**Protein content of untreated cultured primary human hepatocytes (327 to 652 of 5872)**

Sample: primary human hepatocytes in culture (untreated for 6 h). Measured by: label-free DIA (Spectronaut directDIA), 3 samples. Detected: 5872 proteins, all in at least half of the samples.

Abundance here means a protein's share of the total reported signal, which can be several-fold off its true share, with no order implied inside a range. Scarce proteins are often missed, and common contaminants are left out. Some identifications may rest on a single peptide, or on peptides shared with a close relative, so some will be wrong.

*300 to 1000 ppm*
ABHD14B
ACAT2
ACOX2
AGMAT
AGXT2
AHNAK
AKR1C3
AKR1D1
AKR7A3
ALAD
ALDOA
ANXA5
ANXA6
APRT
ARF3/ARF1
ATP1A1
ATP1B1
AUH
BAAT
BHMT2
C11orf54
CBS
CCT3
CCT8
CLTC
CLYBL
CMPK1
COX7A2
CRYL1
CSTF3
CTSB
CYB5R3
CYC1
CYCS
CYP2C8
CYP2E1
DDAH1
DDX5
DHRS1
DHRS4
DLD
EBP
ECHDC3
ECI2
EEF1D
EEF1G
EIF5A
ERP44
ESD
ETNPPL
FAHD1
FASN
FGB
FGG
FKBP2
GBE1
GLDC
GNMT
GPI
GPT
GSTK1
H6PD
HAGH
HINT1
HMGB1
HNRNPA1
HNRNPD
HNRNPDL
HNRNPK
HNRNPR
HNRNPU
HOGA1
HSD17B8
HSDL2
HSP90AB2P
IQGAP2
ISOC1
LRRC59
MIF
MLEC
MOGS
MPDU1
MYDGF
MYH10
MYH9
MYL12B/MYL12A
NAPRT
NDUFA4
NDUFV1
NIT2
NPM1
PABPC1
PAH
PCCA
PDIA5
PECR
PGD
PGRMC2
PIPOX
PKLR
PON3
PPA2
PSAT1
PSMA1
PSMA4
PSMA7
PSMB6
PTMS
PXMP2
QPRT
RAB1B
RAB7A
RPL13
RPL13A
RPL14
RPL15
RPL17
RPL18
RPL22
RPL27
RPL27A
RPL31
RPL34
RPL4
RPL8
RPLP0
RPN2
RPS14
RPS19
RPS21
RPS28
RPS3A
RPS4X
RPS6
RPS7
RPS8
RPSA
SAR1A
SARDH
SDC4
SEC14L2
SLC25A1
SLC25A11
SLC25A4
SND1
SNRPE
SPRYD4
SQOR
SRSF3
SSR1
SSR4
ST13
STOM
STT3A
SUCLG1
TMED10
TMEM205
TMT1B
TRAP1
TUBB2A
UBA1
UGT2B15
UPB1
UQCRC2
VCP
VTN
YWHAE
YWHAG

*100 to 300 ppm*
AADAC
AADAT
AASS
ACAD11
ACO2
ACSM5
ACSS3
ACTG1
ACTN4
ADHFE1
AGL
AK1
AKR7A2
ALDH1B1
AMACR
AMDHD1
APCS
APEH
APOE
ARF6
ARHGDIA
ARPC4
ARSL
ATP2A2
ATP5F1E/ATP5F1EP2
ATP5PD
BCKDHA
BPHL
C3
C4A
CAPZA1
CAPZB
CBR4
CCT2
CCT6A
CEPT1
CFL2
CHCHD2
CISD1
CKAP4
COPA
COPB2
CPT2
CRAT
CRMP1
CRP
CSTB
CYB5R1
CYP27A1
CYP2D6
DAD1
DDX39A
DECR2
DHCR7
DHRS7
EIF4A1
EIF6
ERGIC1
ERLIN2
FAHD2A
FAM162A
FDPS
FGA
FLNB
GALE
GALM
GCHFR
GCLC
GDA
GNPNAT1
GSR
GSTZ1
H2AC21
H2BC11/H2BC17/H2BC3/…
HDHD3
HIBCH
HLA-H
HNRNPA3
HNRNPH1
HNRNPM
HYOU1
ISOC2
LASP1
LDHD
LMO7
LSS
LYPLA1
MCCC1
MCCC2
MMAB
MPC2
MSN
MTDH
MYH11
NANS
NDUFA13
NDUFA9
NDUFB10
NDUFS1
NONO
NQO2
PAICS
PCYT2
PEPD
PLS3
PPA1
PPIF
PPP2R1A
PSMA6
PSMB1
PSME1
PTGES3
PTMA
RAC1
RAP1B
RDH11
RGN
RHOA
RPL23
RPL23A
RPL3
RPL35A
RPL36
RPL38
RPL5
RPL9
RPS11
RPS12
RPS20
RPS27L
RPS5
RRBP1
RTRAF
SARS1
SEC31A
SERPING1
SLC27A2
SLC39A14
SORBS2
SPCS2
SRSF2
STIP1
SURF4
TAGLN2
TMED5
TMED9
TMEM256
TTC38
TXN
TYMP
UGGT1
UGT1A6
UPF2
UQCR10
UQCRQ
WDR1
XDH
XRCC5